Arabidopsis thaliana UDP-glycosyltransferase 86A1 (UGT86A1)

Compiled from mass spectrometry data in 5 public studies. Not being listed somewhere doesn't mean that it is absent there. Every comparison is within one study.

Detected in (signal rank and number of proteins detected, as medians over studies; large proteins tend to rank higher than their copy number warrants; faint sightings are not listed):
- seedling [rank 3900 of 6000 (2 studies, 3800 to 4100)]

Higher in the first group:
- snap33-1 mutant vs wild type, in 12-day-old Arabidopsis thaliana seedlings: 7.3× (n=3)
- proUBQ10::sfGFP-MfnG (OMY-producing) vs wild type, in shoots of 14-day-old Arabidopsis thaliana seedlings grown on MS Gelzan plates: 1.6× (n=3)
- nitrogen starvation vs control with nitrogen, in Arabidopsis thaliana Col-0 plants: quantified only in nitrogen starvation (n=4)
- nitrogen starvation vs control with nitrogen, in atg5 knockout, in Arabidopsis thaliana plants: quantified only in atg5 N starvation (n=4)
- nitrogen starvation vs control with nitrogen, in atg8 nine-gene mutant, in Arabidopsis thaliana plants: 4× (n=4)